Proteome of urinary extracellular vesicles from healthy men (rows 1–106 of 1706)

Extracellular vesicles were isolated from urine that healthy adult men gave repeatedly over six months. The urine was first cleared of cells by centrifugation and concentrated by ultrafiltration. Vesicles were then captured with the Vn96 peptide, which binds heat-shock proteins on the vesicle surface. In men, urinary vesicles come from the kidney and urinary tract and also include secretions of the prostate and other accessory glands.

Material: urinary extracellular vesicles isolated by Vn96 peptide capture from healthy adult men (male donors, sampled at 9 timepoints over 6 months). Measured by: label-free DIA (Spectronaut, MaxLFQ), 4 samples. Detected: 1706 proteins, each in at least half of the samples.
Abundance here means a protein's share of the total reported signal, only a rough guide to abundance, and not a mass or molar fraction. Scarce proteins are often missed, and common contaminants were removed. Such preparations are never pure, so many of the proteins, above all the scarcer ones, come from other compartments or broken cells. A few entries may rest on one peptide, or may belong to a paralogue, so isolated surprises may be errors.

{"gene_name": "VMO1", "name": "Vitelline membrane outer layer protein 1 homolog", "share (%)": 1.7, "detected_in": "4/4", "known_location": "secreted"}
{"gene_name": "IGKC", "name": "Immunoglobulin kappa constant", "share (%)": 1.5, "detected_in": "4/4", "known_location": "secreted and cell membrane"}
{"gene_name": "SDC1", "name": "Syndecan-1", "share (%)": 1.4, "detected_in": "4/4", "known_location": "membrane and secreted"}
{"gene_name": "VASN", "name": "Vasorin", "share (%)": 1.3, "detected_in": "4/4", "known_location": "membrane and secreted"}
{"gene_name": "SDCBP", "name": "Syntenin-1", "share (%)": 1.3, "detected_in": "4/4", "known_location": "cell junction and focal adhesion"}
{"gene_name": "MASP2", "name": "Mannan-binding lectin serine protease 2", "share (%)": 1.2, "detected_in": "4/4", "known_location": "secreted"}
{"gene_name": "PROZ", "name": "Vitamin K-dependent protein Z", "share (%)": 1.2, "detected_in": "4/4", "known_location": "secreted"}
{"gene_name": "SERPINA5", "name": "Plasma serine protease inhibitor", "share (%)": 1.2, "detected_in": "4/4", "known_location": "secreted and extracellular space"}
{"gene_name": "APOD", "name": "Apolipoprotein D", "share (%)": 1.1, "detected_in": "4/4", "known_location": "secreted"}
{"gene_name": "IGHG2", "name": "Immunoglobulin heavy constant gamma 2", "share (%)": 1.1, "detected_in": "4/4", "known_location": "secreted and cell membrane"}
{"gene_name": "SYPL1", "name": "Synaptophysin-like protein 1", "share (%)": 1.1, "detected_in": "4/4", "known_location": "cytoplasmic vesicle membrane and melanosome"}
{"gene_name": "GSTA1", "name": "Glutathione S-transferase A1", "share (%)": 1.1, "detected_in": "4/4", "known_location": "cytoplasm"}
{"gene_name": "UMOD", "name": "Uromodulin", "share (%)": 0.95, "detected_in": "4/4", "known_location": "apical cell membrane and basolateral cell membrane"}
{"gene_name": "LRG1", "name": "Leucine-rich alpha-2-glycoprotein", "share (%)": 0.94, "detected_in": "4/4", "known_location": "secreted"}
{"gene_name": "PSAP", "name": "Prosaposin", "share (%)": 0.9, "detected_in": "4/4", "known_location": "lysosome and secreted"}
{"gene_name": "GSTA2", "name": "Glutathione S-transferase A2", "share (%)": 0.81, "detected_in": "4/4", "known_location": "cytoplasm"}
{"gene_name": "LMAN2", "name": "Vesicular integral-membrane protein VIP36", "share (%)": 0.72, "detected_in": "4/4", "known_location": "endoplasmic reticulum and Golgi"}
{"gene_name": "IGHG3", "name": "Immunoglobulin heavy constant gamma 3", "share (%)": 0.67, "detected_in": "4/4", "known_location": "secreted and cell membrane"}
{"gene_name": "MMRN2", "name": "Multimerin-2", "share (%)": 0.63, "detected_in": "4/4", "known_location": "secreted and extracellular space"}
{"gene_name": "SERPINA1", "name": "Alpha-1-antitrypsin", "share (%)": 0.59, "detected_in": "4/4", "known_location": "secreted and endoplasmic reticulum"}
{"gene_name": "COL15A1", "name": "Collagen alpha-1(XV) chain", "share (%)": 0.57, "detected_in": "4/4", "known_location": "secreted and extracellular space"}
{"gene_name": "SERPINA3", "name": "Alpha-1-antichymotrypsin", "share (%)": 0.53, "detected_in": "4/4", "known_location": "secreted"}
{"gene_name": "UBB", "name": "Polyubiquitin-B", "share (%)": 0.53, "detected_in": "4/4", "known_location": "cytoplasm and nucleus"}
{"gene_name": "EGF", "name": "Pro-epidermal growth factor", "share (%)": 0.53, "detected_in": "4/4", "known_location": "membrane"}
{"gene_name": "PGLS", "name": "6-phosphogluconolactonase", "share (%)": 0.51, "detected_in": "4/4", "known_location": "cytoplasm"}
{"gene_name": "SERPINA6", "name": "Corticosteroid-binding globulin", "share (%)": 0.5, "detected_in": "4/4", "known_location": "secreted"}
{"gene_name": "CPN2", "name": "Carboxypeptidase N subunit 2", "share (%)": 0.48, "detected_in": "4/4", "known_location": "secreted"}
{"gene_name": "MAL2", "name": "Protein MAL2", "share (%)": 0.46, "detected_in": "4/4", "known_location": "cell membrane and apical cell membrane"}
{"gene_name": "AQP2", "name": "Aquaporin-2", "share (%)": 0.46, "detected_in": "4/4", "known_location": "apical cell membrane and basolateral cell membrane"}
{"gene_name": "LGALS3BP", "name": "Galectin-3-binding protein", "share (%)": 0.44, "detected_in": "4/4", "known_location": "secreted and extracellular space"}
{"gene_name": "ACP3", "name": "Prostatic acid phosphatase", "share (%)": 0.41, "detected_in": "4/4", "known_location": "secreted and cell membrane"}
{"gene_name": "CLU", "name": "Clusterin", "share (%)": 0.41, "detected_in": "4/4", "known_location": "secreted and cytoplasm"}
{"gene_name": "KNG1", "name": "Kininogen-1", "share (%)": 0.4, "detected_in": "4/4", "known_location": "secreted and extracellular space"}
{"gene_name": "SDC2", "name": "Syndecan-2", "share (%)": 0.4, "detected_in": "4/4", "known_location": "membrane"}
{"gene_name": "P0DOX7", "name": "Immunoglobulin kappa light chain", "share (%)": 0.4, "detected_in": "4/4", "known_location": "secreted and cell membrane"}
{"gene_name": "NAPSA", "name": "Napsin-A", "share (%)": 0.39, "detected_in": "4/4", "known_location": "secreted"}
{"gene_name": "DPEP1", "name": "Dipeptidase 1", "share (%)": 0.39, "detected_in": "4/4", "known_location": "apical cell membrane and cell projection"}
{"gene_name": "IGKV3-20", "name": "Immunoglobulin kappa variable 3-20", "share (%)": 0.38, "detected_in": "4/4", "known_location": "secreted and cell membrane"}
{"gene_name": "SDC4", "name": "Syndecan-4", "share (%)": 0.38, "detected_in": "4/4", "known_location": "membrane and secreted"}
{"gene_name": "FGA", "name": "Fibrinogen alpha chain", "share (%)": 0.37, "detected_in": "4/4", "known_location": "secreted"}
{"gene_name": "TPP1", "name": "Tripeptidyl-peptidase 1", "share (%)": 0.37, "detected_in": "4/4", "known_location": "lysosome and melanosome"}
{"gene_name": "NUTF2", "name": "Nuclear transport factor 2", "share (%)": 0.37, "detected_in": "4/4", "known_location": "cytoplasm and cytosol"}
{"gene_name": "IGKV3D-11", "name": "Immunoglobulin kappa variable 3D-11", "share (%)": 0.36, "detected_in": "4/4", "known_location": "secreted and cell membrane"}
{"gene_name": "ANPEP", "name": "Aminopeptidase N", "share (%)": 0.35, "detected_in": "4/4", "known_location": "cell membrane"}
{"gene_name": "MYO5A", "name": "Unconventional myosin-Va", "share (%)": 0.35, "detected_in": "4/4", "known_location": ""}
{"gene_name": "DPP7", "name": "Dipeptidyl peptidase 2", "share (%)": 0.35, "detected_in": "4/4", "known_location": "lysosome and cytoplasmic vesicle"}
{"gene_name": "CYSTM1", "name": "Cysteine-rich and transmembrane domain-containing protein 1", "share (%)": 0.35, "detected_in": "4/4", "known_location": "membrane"}
{"gene_name": "HSPA6", "name": "Heat shock 70 kDa protein 6", "share (%)": 0.34, "detected_in": "4/4", "known_location": ""}
{"gene_name": "P0DOX2", "name": "Immunoglobulin alpha-2 heavy chain", "share (%)": 0.34, "detected_in": "4/4", "known_location": "secreted and cell membrane"}
{"gene_name": "NAGLU", "name": "Alpha-N-acetylglucosaminidase", "share (%)": 0.33, "detected_in": "4/4", "known_location": "lysosome"}
{"gene_name": "H2AC4", "name": "Histone H2A type 1-B/E", "share (%)": 0.33, "detected_in": "4/4", "known_location": "nucleus and chromosome"}
{"gene_name": "SERPING1", "name": "Plasma protease C1 inhibitor", "share (%)": 0.33, "detected_in": "4/4", "known_location": "secreted"}
{"gene_name": "IGHA1", "name": "Immunoglobulin heavy constant alpha 1", "share (%)": 0.32, "detected_in": "4/4", "known_location": "secreted and cell membrane"}
{"gene_name": "CEP295", "name": "Centrosomal protein of 295 kDa", "share (%)": 0.32, "detected_in": "2/4", "known_location": "cytoplasm and cytoskeleton"}
{"gene_name": "TMEM256", "name": "Transmembrane protein 256", "share (%)": 0.31, "detected_in": "4/4", "known_location": "membrane"}
{"gene_name": "PLA2G15", "name": "Lysosomal phospholipase A and acyltransferase", "share (%)": 0.3, "detected_in": "4/4", "known_location": "lysosome and secreted"}
{"gene_name": "CROCC", "name": "Rootletin", "share (%)": 0.29, "detected_in": "4/4", "known_location": "cytoplasm and cytoskeleton"}
{"gene_name": "ISLR", "name": "Immunoglobulin superfamily containing leucine-rich repeat protein", "share (%)": 0.29, "detected_in": "4/4", "known_location": "secreted"}
{"gene_name": "IGKV3-15", "name": "Immunoglobulin kappa variable 3-15", "share (%)": 0.28, "detected_in": "4/4", "known_location": "secreted and cell membrane"}
{"gene_name": "APOA1", "name": "Apolipoprotein A-I", "share (%)": 0.27, "detected_in": "4/4", "known_location": "secreted"}
{"gene_name": "MAN1A1", "name": "Mannosyl-oligosaccharide 1,2-alpha-mannosidase IA", "share (%)": 0.27, "detected_in": "4/4", "known_location": "Golgi"}
{"gene_name": "C1RL", "name": "Complement C1r subcomponent-like protein", "share (%)": 0.27, "detected_in": "4/4", "known_location": "secreted"}
{"gene_name": "LDHB", "name": "L-lactate dehydrogenase B chain", "share (%)": 0.27, "detected_in": "4/4", "known_location": "cytoplasm and mitochondrion"}
{"gene_name": "IL18BP", "name": "Interleukin-18-binding protein", "share (%)": 0.27, "detected_in": "4/4", "known_location": "secreted"}
{"gene_name": "AMBP", "name": "Protein AMBP", "share (%)": 0.27, "detected_in": "4/4", "known_location": "secreted and endoplasmic reticulum"}
{"gene_name": "CBR3", "name": "Carbonyl reductase [NADPH] 3", "share (%)": 0.26, "detected_in": "4/4", "known_location": "cytoplasm"}
{"gene_name": "ACTB", "name": "Actin, cytoplasmic 1", "share (%)": 0.26, "detected_in": "4/4", "known_location": "cytoplasm and cytoskeleton"}
{"gene_name": "ABHD14B", "name": "Putative protein-lysine deacylase ABHD14B", "share (%)": 0.25, "detected_in": "4/4", "known_location": "cytoplasm and nucleus"}
{"gene_name": "IST1", "name": "IST1 homolog", "share (%)": 0.25, "detected_in": "4/4", "known_location": "cytoplasmic vesicle and cytoplasm"}
{"gene_name": "APOE", "name": "Apolipoprotein E", "share (%)": 0.25, "detected_in": "4/4", "known_location": "secreted and extracellular space"}
{"gene_name": "ASAH1", "name": "Acid ceramidase", "share (%)": 0.25, "detected_in": "4/4", "known_location": "lysosome and secreted"}
{"gene_name": "DNASE1", "name": "Deoxyribonuclease-1", "share (%)": 0.24, "detected_in": "4/4", "known_location": "secreted and zymogen granule"}
{"gene_name": "SERPINA7", "name": "Thyroxine-binding globulin", "share (%)": 0.23, "detected_in": "4/4", "known_location": "secreted"}
{"gene_name": "RAC1", "name": "Ras-related C3 botulinum toxin substrate 1", "share (%)": 0.22, "detected_in": "4/4", "known_location": "cell membrane and melanosome"}
{"gene_name": "GAPDH", "name": "Glyceraldehyde-3-phosphate dehydrogenase", "share (%)": 0.22, "detected_in": "4/4", "known_location": "cytoplasm and cytosol"}
{"gene_name": "BGN", "name": "Biglycan", "share (%)": 0.21, "detected_in": "4/4", "known_location": "secreted and extracellular space"}
{"gene_name": "VTN", "name": "Vitronectin", "share (%)": 0.21, "detected_in": "4/4", "known_location": "secreted and extracellular space"}
{"gene_name": "AQP1", "name": "Aquaporin-1", "share (%)": 0.21, "detected_in": "4/4", "known_location": "cell membrane"}
{"gene_name": "AGT", "name": "Angiotensinogen", "share (%)": 0.21, "detected_in": "4/4", "known_location": "secreted"}
{"gene_name": "IGHG4", "name": "Immunoglobulin heavy constant gamma 4", "share (%)": 0.21, "detected_in": "4/4", "known_location": "secreted and cell membrane"}
{"gene_name": "ACP2", "name": "Lysosomal acid phosphatase", "share (%)": 0.21, "detected_in": "4/4", "known_location": "lysosome"}
{"gene_name": "B4GAT1", "name": "Beta-1,4-glucuronyltransferase 1", "share (%)": 0.21, "detected_in": "4/4", "known_location": "Golgi"}
{"gene_name": "IGHV1-69D", "name": "Immunoglobulin heavy variable 1-69D", "share (%)": 0.21, "detected_in": "4/4", "known_location": "secreted and cell membrane"}
{"gene_name": "PODXL", "name": "Podocalyxin", "share (%)": 0.21, "detected_in": "4/4", "known_location": "apical cell membrane and cell projection"}
{"gene_name": "MXRA8", "name": "Matrix remodeling-associated protein 8", "share (%)": 0.2, "detected_in": "4/4", "known_location": "cell membrane and cell junction"}
{"gene_name": "SERINC5", "name": "Serine incorporator 5", "share (%)": 0.2, "detected_in": "4/4", "known_location": "cell membrane and cytoplasm"}
{"gene_name": "PLD3", "name": "5'-3' exonuclease PLD3", "share (%)": 0.2, "detected_in": "4/4", "known_location": "endoplasmic reticulum and lysosome"}
{"gene_name": "SERPINA4", "name": "Kallistatin", "share (%)": 0.19, "detected_in": "4/4", "known_location": "secreted"}
{"gene_name": "AHSG", "name": "Alpha-2-HS-glycoprotein", "share (%)": 0.19, "detected_in": "4/4", "known_location": "secreted"}
{"gene_name": "MUC1", "name": "Mucin-1", "share (%)": 0.19, "detected_in": "4/4", "known_location": "apical cell membrane and secreted"}
{"gene_name": "PPT2", "name": "Lysosomal thioesterase PPT2", "share (%)": 0.19, "detected_in": "4/4", "known_location": "lysosome"}
{"gene_name": "TM7SF3", "name": "Transmembrane 7 superfamily member 3", "share (%)": 0.19, "detected_in": "4/4", "known_location": "cell membrane"}
{"gene_name": "KLK3", "name": "Prostate-specific antigen", "share (%)": 0.19, "detected_in": "4/4", "known_location": "secreted"}
{"gene_name": "CDC42", "name": "Cell division control protein 42 homolog", "share (%)": 0.19, "detected_in": "4/4", "known_location": "cell membrane and cytoplasm"}
{"gene_name": "GNB2", "name": "Guanine nucleotide-binding protein G(I)/G(S)/G(T) subunit beta-2", "share (%)": 0.19, "detected_in": "4/4", "known_location": "cytoplasm and perinuclear region"}
{"gene_name": "CPE", "name": "Carboxypeptidase E", "share (%)": 0.19, "detected_in": "4/4", "known_location": "cytoplasmic vesicle and secretory vesicle"}
{"gene_name": "PSCA", "name": "Prostate stem cell antigen", "share (%)": 0.19, "detected_in": "4/4", "known_location": "cell membrane"}
{"gene_name": "HP", "name": "Haptoglobin", "share (%)": 0.18, "detected_in": "4/4", "known_location": "secreted"}
{"gene_name": "APOA4", "name": "Apolipoprotein A-IV", "share (%)": 0.18, "detected_in": "4/4", "known_location": "secreted"}
{"gene_name": "NID1", "name": "Nidogen-1", "share (%)": 0.18, "detected_in": "4/4", "known_location": "secreted and extracellular space"}
{"gene_name": "MME", "name": "Neprilysin", "share (%)": 0.17, "detected_in": "4/4", "known_location": "cell membrane"}
{"gene_name": "ENPEP", "name": "Glutamyl aminopeptidase", "share (%)": 0.17, "detected_in": "4/4", "known_location": "cell membrane"}
{"gene_name": "NAGA", "name": "Alpha-N-acetylgalactosaminidase", "share (%)": 0.17, "detected_in": "4/4", "known_location": "lysosome"}
{"gene_name": "IGHG1", "name": "Immunoglobulin heavy constant gamma 1", "share (%)": 0.17, "detected_in": "4/4", "known_location": "secreted and cell membrane"}
{"gene_name": "GPRC5C", "name": "G-protein coupled receptor family C group 5 member C", "share (%)": 0.17, "detected_in": "4/4", "known_location": "cell membrane and cytoplasmic vesicle membrane"}
{"gene_name": "PROM2", "name": "Prominin-2", "share (%)": 0.17, "detected_in": "4/4", "known_location": "apical cell membrane and basolateral cell membrane"}

Syntenin-1 and syndecans, which together form a core exosome-biogenesis complex, rank high. Kidney markers such as uromodulin, pro-EGF and the collecting-duct water channel aquaporin-2 are also prominent. Prostatic acid phosphatase reflects the contribution of the male reproductive tract, and plasma proteins such as serpins, immunoglobulins and fibrinogen co-purify.